## asparagine--tRNA ligase (LOC100804064) in Glycine max

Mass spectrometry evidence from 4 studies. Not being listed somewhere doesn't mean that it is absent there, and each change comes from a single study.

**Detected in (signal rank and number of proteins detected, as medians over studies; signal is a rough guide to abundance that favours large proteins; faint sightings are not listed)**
leaf [#1200 of 4500 (2 studies)]
alternative protein food [#2300 of 4300 (1 study)]
root [#3700 of 5500 (1 study)]